# SPOCD1 (SPOC domain-containing protein 1) in Homo sapiens

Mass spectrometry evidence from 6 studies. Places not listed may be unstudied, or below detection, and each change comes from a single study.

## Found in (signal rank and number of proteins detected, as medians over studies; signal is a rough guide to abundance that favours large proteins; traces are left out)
• heart — no. 1200 of 2000 (1 study)
• prostate — no. 1400 of 2500 (1 study)
• U2OS cells — no. 3900 of 6700 (1 study)

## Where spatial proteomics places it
• nucleus — NCI-H1975 cells

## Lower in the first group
• Inflachromene (5 days) vs untreated, in proliferative early-passage human IMR90 lung fibroblasts: quantified only in untreated (n=3)

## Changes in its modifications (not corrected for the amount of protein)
• S838 phosphorylation (Q6ZMY3): DYRK1B-SFB overexpression (doxycycline, 36 h) vs DYRK1B control line, in human RPE1 epithelial cells: 1.7x higher (n=2)
• T840 phosphorylation (Q6ZMY3): DYRK1A(WT)-SFB overexpression vs parental, in human RPE-1 retinal pigment epithelial cells: 2.5x higher (n=4)
• T840 phosphorylation (Q6ZMY3): kinase-dead DYRK1A(K188R)-SFB vs wild-type DYRK1A-SFB overexpression, in human RPE-1 retinal pigment epithelial cells: 2.4x lower (n=4)